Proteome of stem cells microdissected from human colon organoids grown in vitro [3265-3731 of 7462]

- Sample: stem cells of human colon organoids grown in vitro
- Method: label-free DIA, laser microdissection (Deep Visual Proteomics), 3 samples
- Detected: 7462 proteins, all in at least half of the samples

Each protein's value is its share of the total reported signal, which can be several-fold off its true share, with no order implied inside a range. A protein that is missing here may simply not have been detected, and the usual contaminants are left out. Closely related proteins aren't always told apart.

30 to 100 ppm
Alpha-2-macroglobulin-like protein 1 (A2ML1); Mth938 domain-containing protein (AAMDC); ATP-binding cassette sub-family A member 9 (ABCA9); ABC-type oligopeptide transporter ABCB9 (ABCB9); ATP-binding cassette sub-family F member 3 (ABCF3); Phosphatidylserine lipase ABHD16A (ABHD16A); Beta-centractin (ACTR1B); All-trans-retinol dehydrogenase [NAD(+)] ADH1B (ADH1B); Adipogenesis regulatory factor (ADIRF); Protein argonaute-2 (AGO2).
Protein ELYS (AHCTF1); Adenosylhomocysteinase 3 (AHCYL2); Protein AHNAK2 (AHNAK2); Adenylate kinase isoenzyme 6 (AK6); CD166 antigen (ALCAM); Alpha-protein kinase 1 (ALPK1); tRNA endonuclease ANKZF1 (ANKZF1); Apolipoprotein D (APOD); ADP-ribosylation factor-like protein 3 (ARL3); Tether containing UBX domain for GLUT4 (ASPSCR1).
Autophagy-related protein 9A (ATG9A); Renin receptor (ATP6AP2); Ataxin-3 (ATXN3); Beta-2-microglobulin (B2M); N-acetyllactosaminide beta-1,3-N-acetylglucosaminyltransferase 3 (B3GNT3); Beta-1,4-galactosyltransferase 1 (B4GALT1); Beta-1,4-galactosyltransferase 3 (B4GALT3); BAG family molecular chaperone regulator 3 (BAG3); BAG family molecular chaperone regulator 5 (BAG5); BAR/IMD domain-containing adapter protein 2 (BAIAP2).
BAR/IMD domain-containing adapter protein 2-like 2 (BAIAP2L2); BET1-like protein (BET1L); BSD domain-containing protein 1 (BSDC1); B box and SPRY domain-containing protein (BSPRY); Leydig cell tumor 10 kDa protein homolog (C19orf53); Caspase activity and apoptosis inhibitor 1 (CAAP1); Carbonyl reductase [NADPH] 3 (CBR3); Coiled-coil domain-containing protein 154 (CCDC154); Coiled-coil domain-containing protein 50 (CCDC50); Coiled-coil domain-containing protein 9 (CCDC9).
C-C motif chemokine 24 (CCL24); Cyclin-Y (CCNY); Cadherin-related family member 5 (CDHR5); Cyclin-dependent kinase 7 (CDK7); Threonylcarbamoyladenosine tRNA methylthiotransferase (CDKAL1); Cyclin-dependent kinase inhibitor 1C (CDKN1C); Cilia- and flagella-associated protein 20 (CFAP20); Cilia- and flagella-associated protein 298 (CFAP298); CGG triplet repeat-binding protein 1 (CGGBP1); Chromatin assembly factor 1 subunit B (CHAF1B).
Chromodomain-helicase-DNA-binding protein 2 (CHD2); Calcineurin B homologous protein 1 (CHP1); CDGSH iron-sulfur domain-containing protein 1 (CISD1); Chloride channel CLIC-like protein 1 (CLCC1); Claudin-4 (CLDN4); Ceroid-lipofuscinosis neuronal protein 6 (CLN6); Polyribonucleotide 5'-hydroxyl-kinase Clp1 (CLP1); Putative lipid scramblase CLPTM1 (CLPTM1); Clusterin (CLU); COMM domain-containing protein 6 (COMMD6).
Di-N-acetylchitobiase (CTBS); Transcriptional repressor CTCF (CTCF); Cullin-2 (CUL2); Uncharacterized protein CXorf38 (CXorf38); Disheveled-associated activator of morphogenesis 2 (DAAM2); Probable ATP-dependent RNA helicase DDX20 (DDX20); Probable ATP-dependent RNA helicase DDX41 (DDX41); Decreased expression in renal and prostate cancer protein (DERPC); Diacylglycerol kinase alpha (DGKA); Probable ATP-dependent RNA helicase DHX37 (DHX37).
Death-inducer obliterator 1 (DIDO1); Disco-interacting protein 2 homolog B (DIP2B); DNA methyltransferase 1-associated protein 1 (DMAP1); Dynein axonemal assembly factor 10 (DNAAF10); Dynein axonemal heavy chain 9 (DNAH9); DnaJ homolog subfamily C member 13 (DNAJC13); Diphthine methyl ester synthase (DPH5); Developmentally-regulated GTP-binding protein 2 (DRG2); Desmoglein-4 (DSG4); Double homeobox protein B (DUXB).
Nondiscriminating glutamyl-tRNA synthetase EARS2, mitochondrial (EARS2); Enoyl-CoA hydratase domain-containing protein 3, mitochondrial (ECHDC3); Ephrin-B1 (EFNB1); Egl nine homolog 1 (EGLN1); Etoposide-induced protein 2.4 homolog (EI24); Mitochondrial enolase superfamily member 1 (ENOSF1); Epsin-1 (EPN1); Endoplasmic reticulum aminopeptidase 1 (ERAP1); Erbin (ERBIN); DNA excision repair protein ERCC-6-like 2 (ERCC6L2).
Endoplasmic reticulum-Golgi intermediate compartment protein 3 (ERGIC3); Exocyst complex component 8 (EXOC8); Coagulation factor IX (F9); Fatty acid-binding protein, intestinal (FABP2); Protein FAM114A2 (FAM114A2); Soluble lamin-associated protein of 75 kDa (FAM169A); Protein FAM32A (FAM32A); Protein FAM83B (FAM83B); F-box/LRR-repeat protein 12 (FBXL12); Fasciculation and elongation protein zeta-2 (FEZ2).
Fibroblast growth factor 2 (FGF2); FK506-binding protein 15 (FKBP15); RNA-binding protein FXR2 (FXR2); Gamma-aminobutyric acid receptor-associated protein-like 2 (GABARAPL2); Galactose mutarotase (GALM); Polypeptide N-acetylgalactosaminyltransferase 4 (GALNT4); Gigaxonin (GAN); Golgi-specific brefeldin A-resistance guanine nucleotide exchange factor 1 (GBF1); Gem-associated protein 8 (GEMIN8); Glycine dehydrogenase (decarboxylating), mitochondrial (GLDC).
Nucleolar GTP-binding protein 2 (GNL2); Golgin subfamily A member 5 (GOLGA5); GPALPP motifs-containing protein 1 (GPALPP1); Growth factor receptor-bound protein 7 (GRB7); Gasdermin-B (GSDMB); General transcription factor 3C polypeptide 1 (GTF3C1); Very-long-chain (3R)-3-hydroxyacyl-CoA dehydratase 2 (HACD2); Hydroxyacylglutathione hydrolase, mitochondrial (HAGH); HCLS1-associated protein X-1 (HAX1); HBS1-like protein (HBS1L).
Histone deacetylase 2 (HDAC2); HEAT repeat-containing protein 3 (HEATR3); Beta-hexosaminidase subunit alpha (HEXA); HLA class I histocompatibility antigen, alpha chain G (HLA-G); Non-histone chromosomal protein HMG-17 (HMGN2); Heparan sulfate 2-O-sulfotransferase 1 (HS2ST1); 3 beta-hydroxysteroid dehydrogenase/Delta 5-->4-isomerase type 1 (HSD3B1); Isoamyl acetate-hydrolyzing esterase 1 homolog (IAH1); Interleukin-33 (IL33); Phosphatidylinositol 3,4,5-trisphosphate 5-phosphatase 2 (INPPL1).
Integrator complex subunit 13 (INTS13); Interferon regulatory factor 6 (IRF6); E3 ubiquitin-protein ligase Itchy homolog (ITCH); Inositol 1,4,5-trisphosphate-gated calcium channel ITPR2 (ITPR2); Influenza virus NS1A-binding protein (IVNS1ABP); KN motif and ankyrin repeat domain-containing protein 1 (KANK1); Alpha-ketoglutarate dehydrogenase component 4 (KGD4); KIF-binding protein (KIFBP); LanC-like protein 2 (LANCL2); La-related protein 4 (LARP4).
RNA polymerase-associated protein LEO1 (LEO1); Leucine-rich repeat-containing G-protein coupled receptor 5 (LGR5); Protein LRATD2 (LRATD2); Leucine-rich repeat flightless-interacting protein 2 (LRRFIP2); Protein LSM14 homolog B (LSM14B); Latexin (LXN); Mastermind-like protein 1 (MAML1); Mannosyl-oligosaccharide 1,2-alpha-mannosidase IA (MAN1A1); Dual specificity mitogen-activated protein kinase kinase 4 (MAP2K4); Methionine--tRNA ligase, mitochondrial (MARS2).
Midasin (MDN1); NADP-dependent malic enzyme, mitochondrial (ME3); Chromatin modification-related protein MEAF6 (MEAF6); Methionine aminopeptidase 2 (METAP2); [F-actin]-monooxygenase MICAL3 (MICAL3); M-phase phosphoprotein 6 (MPHOSPH6); MRG/MORF4L-binding protein (MRGBP); Large ribosomal subunit protein uL14m (MRPL14); Large ribosomal subunit protein uL2m (MRPL2); Large ribosomal subunit protein bL21m (MRPL21).
Large ribosomal subunit protein mL63 (MRPL57); Small ribosomal subunit protein uS11m (MRPS11); Small ribosomal subunit protein uS12m (MRPS12); Mitochondrial carrier homolog 1 (MTCH1); Serine/threonine-protein kinase mTOR (MTOR); Myeloid differentiation primary response protein MyD88 (MYD88); Unconventional myosin-Vc (MYO5C); N-alpha-acetyltransferase 35, NatC auxiliary subunit (NAA35); NAD kinase 2, mitochondrial (NADK2); NBAS subunit of NRZ tethering complex (NBAS).
Condensin complex subunit 3 (NCAPG); Nuclear cap-binding protein subunit 3 (NCBP3); SH2/SH3 adapter protein NCK1 (NCK1); NADH dehydrogenase [ubiquinone] 1 alpha subcomplex subunit 3 (NDUFA3); Neuralized-like protein 4 (NEURL4); Nuclear factor NF-kappa-B p100 subunit (NFKB2); NFU1 iron-sulfur cluster scaffold homolog, mitochondrial (NFU1); Notchless protein homolog 1 (NLE1); Nucleolar complex protein 3 homolog (NOC3L); Nucleolar protein 9 (NOP9).
Nurim (NRM); Cytosolic 5'-nucleotidase 1A (NT5C1A); Cytosolic purine 5'-nucleotidase (NT5C2); NudC domain-containing protein 3 (NUDCD3); Nucleoside diphosphate-linked moiety X motif 6 (NUDT6); Obscurin (OBSCN); Opioid growth factor receptor (OGFR); Probable proline--tRNA ligase, mitochondrial (PARS2); Pyruvate carboxylase, mitochondrial (PC); Pericentriolar material 1 protein (PCM1).
Platelet-derived growth factor receptor alpha (PDGFRA); [Pyruvate dehydrogenase (acetyl-transferring)] kinase isozyme 4, mitochondrial (PDK4); Peroxisomal biogenesis factor 19 (PEX19); 6-phosphofructo-2-kinase/fructose-2,6-bisphosphatase 3 (PFKFB3); Phosphorylated adapter RNA export protein (PHAX); Phosphorylase b kinase regulatory subunit beta (PHKB); Phytanoyl-CoA hydroxylase-interacting protein-like (PHYHIPL); Phosphatidylinositol 4-kinase type 2-beta (PI4K2B); GPI-anchor transamidase component PIGT (PIGT); Plakophilin-1 (PKP1).
1-phosphatidylinositol 4,5-bisphosphate phosphodiesterase beta-4 (PLCB4); Pleckstrin homology domain-containing family A member 5 (PLEKHA5); DNA polymerase alpha subunit B (POLA2); DNA-directed RNA polymerase I subunit RPA1 (POLR1A); Ribonucleases P/MRP protein subunit POP1 (POP1); Liprin-alpha-1 (PPFIA1); RelA-associated inhibitor (PPP1R13L); Peptidylprolyl isomerase domain and WD repeat-containing protein 1 (PPWD1); DNA primase large subunit (PRIM2); Protein arginine N-methyltransferase 3 (PRMT3).
Prominin-1 (PROM1); Pre-mRNA-splicing factor 38A (PRPF38A); Phosphoribosyl pyrophosphate synthase-associated protein 1 (PRPSAP1); Proteasome subunit beta type-10 (PSMB10); Prostaglandin reductase 3 (PTGR3); Protein tyrosine phosphatase type IVA 2 (PTP4A2); Tyrosine-protein phosphatase non-receptor type 1 (PTPN1); Receptor-type tyrosine-protein phosphatase eta (PTPRJ); Pseudouridine-5'-phosphatase (PUDP); Transcriptional regulator protein Pur-beta (PURB).
Peroxidasin homolog (PXDN); Pyrroline-5-carboxylate reductase 3 (PYCR3); Queuosine 5'-phosphate N-glycosylase/hydrolase (QNG1); Glutaminyl-peptide cyclotransferase-like protein (QPCTL); Rab3 GTPase-activating protein catalytic subunit (RAB3GAP1); Rab GTPase-binding effector protein 2 (RABEP2); Rac GTPase-activating protein 1 (RACGAP1); E3 ubiquitin-protein ligase RAD18 (RAD18); Ras-related protein Rap-2b (RAP2B); RNA binding protein fox-1 homolog 2 (RBFOX2).
RNA-binding protein 7 (RBM7); RNA 3'-terminal phosphate cyclase-like protein (RCL1); REST corepressor 1 (RCOR1); Replication factor C subunit 3 (RFC3); Regulator of G-protein signaling 12 (RGS12); Rho-related GTP-binding protein RhoC (RHOC); Chaperone Ric-8A (RIC8A); Ribonuclease H2 subunit A (RNASEH2A); Ribonuclease T2 (RNASET2); RNA-binding protein RO60 (RO60).
Ribosome production factor 2 homolog (RPF2); Ribosomal protein uL30-like (RPL7L1); Active regulator of SIRT1 (RPS19BP1); Ribosomal RNA-processing protein 8 (RRP8); Probable ribosome biogenesis protein RLP24 (RSL24D1); Protein S100-A8 (S100A8); Serum amyloid A-4 protein (SAA4); Histone deacetylase complex subunit SAP130 (SAP130); Protein SCAF11 (SCAF11); Secernin-2 (SCRN2).
Protein SEC13 homolog (SEC13); Nucleoporin SEH1 (SEH1L); Protein adenylyltransferase SelO, mitochondrial (SELENOO); Selenoprotein S (SELENOS); Selenide, water dikinase 2 (SEPHS2); Small EDRK-rich factor 2 (SERF2); Serine incorporator 5 (SERINC5); SH3 domain-binding protein 4 (SH3BP4); SHC-transforming protein 1 (SHC1); Sialate O-acetylesterase (SIAE).
Monocarboxylate transporter 4 (SLC16A3); Mitochondrial 2-oxoglutarate/malate carrier protein (SLC25A11); Mitochondrial glutamate carrier 1 (SLC25A22); Proton-coupled zinc antiporter SLC30A9, mitochondrial (SLC30A9); Zinc transporter SLC39A7 (SLC39A7); Choline transporter-like protein 1 (SLC44A1); Smoothelin (SMTN); Smad nuclear-interacting protein 1 (SNIP1); Beta-2-syntrophin (SNTB2); Sorting nexin-4 (SNX4).
Transcription factor SOX-9 (SOX9); Sperm-associated antigen 7 (SPAG7); Cytospin-B (SPECC1); 28S rRNA (uridine-N(3))-methyltransferase (SPOUT1); SPRY domain-containing protein 4 (SPRYD4); S1 RNA-binding domain-containing protein 1 (SRBD1); Protein phosphatase Slingshot homolog 2 (SSH2); Signal transducing adapter molecule 2 (STAM2); Signal-transducing adaptor protein 2 (STAP2); Starch-binding domain-containing protein 1 (STBD1).
Syntaxin-10 (STX10); Syntaxin-18 (STX18); Syntaxin-8 (STX8); Syntaxin-binding protein 3 (STXBP3); SURP and G-patch domain-containing protein 2 (SUGP2); Switch-associated protein 70 (SWAP70); Tyrosine-protein kinase SYK (SYK); Antigen peptide transporter 2 (TAP2); TBC1 domain family member 17 (TBC1D17); TBC1 domain family member 9B (TBC1D9B).
Tyrosyl-DNA phosphodiesterase 2 (TDP2); Testis-expressed protein 10 (TEX10); Dimethyladenosine transferase 1, mitochondrial (TFB1M); Tuftelin-interacting protein 11 (TFIP11); Thrombospondin-2 (THBS2); THO complex subunit 7 (THOC7); Mitochondrial import inner membrane translocase subunit TIM50 (TIMM50); Delta(14)-sterol reductase TM7SF2 (TM7SF2); Transmembrane emp24 domain-containing protein 1 (TMED1); BOS complex subunit TMEM147 (TMEM147).
Putative divalent cation/proton antiporter TMEM165 (TMEM165); Transmembrane protein 192 (TMEM192); Transmembrane protein 209 (TMEM209); Transmembrane protein 238 (TMEM238); Cell cycle control protein 50A (TMEM30A); Thioredoxin-related transmembrane protein 2 (TMX2); Trinucleotide repeat-containing gene 18 protein (TNRC18); Target of Myb1 membrane trafficking protein (TOM1); TOM1-like protein 1 (TOM1L1); TOX high mobility group box family member 4 (TOX4).
Trafficking protein particle complex subunit 5 (TRAPPC5); Tripartite motif-containing protein 16 (TRIM16); tRNA (guanine(26)-N(2))-dimethyltransferase (TRMT1); Pseudouridylate synthase TRUB1 (TRUB1); Translin-associated protein X (TSNAX); U5 small nuclear ribonucleoprotein TSSC4 (TSSC4); Thioredoxin-interacting protein (TXNIP); Uveal autoantigen with coiled-coil domains and ankyrin repeats (UACA); UDP-N-acetylhexosamine pyrophosphorylase (UAP1); Ubiquitin-conjugating enzyme E2 G2 (UBE2G2).
UBX domain-containing protein 6 (UBXN6); UDP-glucuronosyltransferase 1A10 (UGT1A10); Uracil-DNA glycosylase (UNG); Regulator of nonsense transcripts 2 (UPF2); Ubiquinol-cytochrome c reductase complex assembly factor 2 (UQCC2); Ubiquitin carboxyl-terminal hydrolase 15 (USP15); Utrophin (UTRN); Vimentin (VIM); Vacuolar protein sorting-associated protein 16 homolog (VPS16); Vacuolar protein sorting-associated protein 26B (VPS26B).
Vacuolar protein sorting-associated protein 53 homolog (VPS53); Wings apart-like protein homolog (WAPL); WASH complex subunit 4 (WASHC4); WD repeat-containing protein 3 (WDR3); Pre-mRNA-splicing regulator WTAP (WTAP); Zinc finger CCCH domain-containing protein 4 (ZC3H4); Zinc finger protein ZFPM1 (ZFPM1); Zinc finger protein 185 (ZNF185).

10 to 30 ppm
Ig-like domain-containing protein (A0A0G2JRQ6); 4-aminobutyrate aminotransferase, mitochondrial (ABAT); Peroxisomal acyl-coenzyme A oxidase 2 (ACOX2); Aldehyde dehydrogenase, dimeric NADP-preferring (ALDH3A1); Rabankyrin-5 (ANKFY1); MICOS complex subunit MIC27 (APOOL); Armadillo repeat-containing protein 1 (ARMC1); Cysteine protease ATG4B (ATG4B); Sarcoplasmic/endoplasmic reticulum calcium ATPase 3 (ATP2A3); Seipin (BSCL2); Calcium-dependent secretion activator 1 (CADPS); Coiled-coil domain-containing protein 43 (CCDC43); Coiled-coil domain-containing protein 90B, mitochondrial (CCDC90B); Anaphase-promoting complex subunit CDC26 (CDC26); Homeobox protein CDX-2 (CDX2); Centromere protein V (CENPV); Protein CIP2A (CIP2A); Protein canopy homolog 3 (CNPY3); Centlein (CNTLN); Cordon-bleu protein-like 1 (COBLL1); Coilin (COIL); Cartilage-associated protein (CRTAP); Protein CUSTOS (CUSTOS); Protein CASP (CUX1); Cytohesin-1 (CYTH1); DDB1- and CUL4-associated factor 1 (DCAF1); Protein DPCD (DPCD).
Dual specificity protein phosphatase 3 (DUSP3); Evolutionarily conserved signaling intermediate in Toll pathway, mitochondrial (ECSIT); Elongin-A (ELOA); Ephrin type-A receptor 2 (EPHA2); Endoplasmic reticulum-Golgi intermediate compartment protein 2 (ERGIC2); Protein FAM3C (FAM3C); Protein FAM3D (FAM3D); Fibronectin type-III domain-containing protein 3A (FNDC3A); Protein farnesyltransferase/geranylgeranyltransferase type-1 subunit alpha (FNTA); Tissue alpha-L-fucosidase (FUCA1); Guanine nucleotide-binding protein subunit alpha-13 (GNA13); Golgi SNAP receptor complex member 1 (GOSR1); G patch domain-containing protein 8 (GPATCH8); Translation factor GUF1, mitochondrial (GUF1); PTB domain-containing engulfment adapter protein 1 (GULP1); Glycogen [starch] synthase, muscle (GYS1); Protein deacetylase HDAC6 (HDAC6); Protein HGH1 homolog (HGH1); Islet cell autoantigen 1 (ICA1); Intraflagellar transport protein 122 homolog (IFT122); Interferon regulatory factor 3 (IRF3); Integrin beta-5 (ITGB5); Kinesin-like protein KIF1C (KIF1C); Legumain (LGMN); Phospholysine phosphohistidine inorganic pyrophosphate phosphatase (LHPP); LIM and senescent cell antigen-like-containing domain protein 1 (LIMS1); Large subunit GTPase 1 homolog (LSG1).
Protein MAK16 homolog (MAK16); Dual specificity mitogen-activated protein kinase kinase 6 (MAP2K6); Mitogen-activated protein kinase-binding protein 1 (MAPKBP1); Myelin basic protein (MBP); Mediator of RNA polymerase II transcription subunit 11 (MED11); N(6)-adenosine-methyltransferase non-catalytic subunit METTL14 (METTL14); Matrix metalloproteinase-9 (MMP9); Mortality factor 4-like protein 2 (MORF4L2); Large ribosomal subunit protein bL27m (MRPL27); Large ribosomal subunit protein uL3m (MRPL3); Large ribosomal subunit protein mL53 (MRPL53); Small ribosomal subunit protein mS33 (MRPS33); Cytochrome b (MT-CYB); Multivesicular body subunit 12A (MVB12A); Condensin-2 complex subunit D3 (NCAPD3); Condensin complex subunit 2 (NCAPH); NFATC2-interacting protein (NFATC2IP); Nipped-B-like protein (NIPBL); Nucleolar protein 10 (NOL10); Nucleolar protein 4-like (NOL4L); Protein FAN (NSMAF); mRNA (2'-O-methyladenosine-N(6)-)-methyltransferase (PCIF1); Protein pelota homolog (PELO); Pyroglutamyl-peptidase 1 (PGPEP1); Phosphorylase b kinase gamma catalytic chain, liver/testis isoform (PHKG2); 5-phosphohydroxy-L-lysine phospho-lyase (PHYKPL); DNA-directed RNA polymerase I subunit RPA49 (POLR1E).
DNA-directed RNA polymerase III subunit RPC3 (POLR3C); Ribonuclease P protein subunit p20 (POP7); Inactive tyrosine-protein kinase PRAG1 (PRAG1); cAMP-dependent protein kinase type I-alpha regulatory subunit (PRKAR1A); Transcriptional activator protein Pur-alpha (PURA); Peptide YY (PYY); RNA-binding protein 34 (RBM34); REST corepressor 3 (RCOR3); E3 ubiquitin-protein ligase RNF126 (RNF126); Ribonuclease P protein subunit p40 (RPP40); Ribosomal protein S6 kinase beta-1 (RPS6KB1); Protein S100-A2 (S100A2); Protein strawberry notch homolog 1 (SBNO1); Splicing factor, arginine/serine-rich 19 (SCAF1); SCY1-like protein 2 (SCYL2); Splicing regulator SDE2 (SDE2); Succinate dehydrogenase [ubiquinone] cytochrome b small subunit, mitochondrial (SDHD); Translocation protein SEC62 (SEC62); Selenoprotein F (SELENOF); Mitochondrial carnitine/acylcarnitine carrier protein (SLC25A20); Ribosome biogenesis protein SLX9 homolog (SLX9); Sorting nexin-17 (SNX17); Spectrin beta chain, non-erythrocytic 2 (SPTBN2); Syntaxin-6 (STX6); Synergin gamma (SYNRG); TBC1 domain family member 5 (TBC1D5); Ribosome quality control complex subunit TCF25 (TCF25).
Calcineurin B homologous protein 3 (TESC); THO complex subunit 6 (THOC6); Transmembrane protein 126A (TMEM126A); E3 ubiquitin-protein ligase TRIM56 (TRIM56); Activating signal cointegrator 1 (TRIP4); tRNA (guanine(37)-N(1))-methyltransferase (TRMT5); Protein tweety homolog 3 (TTYH3); Gamma-tubulin complex component 3 (TUBGCP3); Thioredoxin domain-containing protein 9 (TXNDC9); Thioredoxin reductase 2, mitochondrial (TXNRD2); Ubiquitin-conjugating enzyme E2 H (UBE2H); Ubiquitin-conjugating enzyme E2 R2 (UBE2R2); E3 ubiquitin-protein ligase UBR5 (UBR5); Vesicle transport protein USE1 (USE1); Ubiquitin carboxyl-terminal hydrolase 47 (USP47); Ubiquitin carboxyl-terminal hydrolase 48 (USP48); WD repeat and HMG-box DNA-binding protein 1 (WDHD1); WD repeat-containing protein 48 (WDR48); WD repeat-containing protein 70 (WDR70); Xaa-Pro aminopeptidase 2 (XPNPEP2); Zinc finger protein ZPR1 (ZPR1).